## Bos taurus Large ribosomal subunit protein uL5 (RPL11)

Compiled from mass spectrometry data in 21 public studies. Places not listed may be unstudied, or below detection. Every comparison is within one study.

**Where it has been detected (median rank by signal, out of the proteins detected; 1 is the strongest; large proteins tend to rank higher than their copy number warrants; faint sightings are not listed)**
• myoblasts: no. 110 of 4800 (1 study)
• cumulus cells: no. 110 of 2100 (1 study)
• granulosa cells: no. 240 of 4100 (1 study)
• submandibular gland: no. 260 of 3100 (1 study)
• testis: no. 470 of 4400 (1 study)
• endometrial epithelial cells: no. 320 of 1700 (1 study)
• blastocyst: no. 370 of 2200 (2 studies, 180 to 560)
• anterior pituitary: no. 550 of 3800 (1 study)
• MDBK cells: no. 640 of 3100 (1 study)
• MDBK cells (Bos taurus with Caprine alphaherpesvirus 1): no. 660 of 3100 (1 study)
• milk somatic cells: no. 560 of 1500 (1 study)
• rumen epithelium: no. 790 of 3000 (1 study)
• 8-12 cell embryo: no. 610 of 1600 (1 study)
• 4-6 cell embryo: no. 640 of 1600 (1 study)
• corpus luteum: no. 680 of 1700 (1 study)
• embryo: no. 940 of 1700 (1 study)
• kidney: no. 1700 of 5200 (1 study)
• arcuate nucleus: no. 2600 of 4300 (1 study)

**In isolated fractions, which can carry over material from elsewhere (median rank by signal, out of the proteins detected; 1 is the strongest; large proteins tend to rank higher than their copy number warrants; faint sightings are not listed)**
• uterine fluid, extracellular vesicles: no. 240 of 1600 (2 studies)
• oviduct, decellularized extracellular matrix: no. 620 of 2500 (1 study)
• heart, mitochondria: no. 750 of 3500 (1 study)
• ovarian medulla, decellularized extracellular matrix: no. 610 of 2200 (1 study)

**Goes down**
• corpus luteum of German Fleckvieh dairy cows | estrous cycle day 8-12 vs day 5-7 | 1.8x (n=8)
• primary bovine myoblast lines derived from skeletal muscle and expanded in culture | conventional differentiation medium vs undifferentiated myoblasts in myoblast medium | 1.8x (n=2)

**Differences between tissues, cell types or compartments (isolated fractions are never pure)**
• insoluble fraction of lens cortex fiber cells from bovine lenses | outer cortex region 1 vs outer cortex region 2 | 2.9x higher (n=4)
• insoluble fraction of lens cortex fiber cells from bovine lenses | outer cortex region 2 vs inner cortex | 3.2x higher (n=4)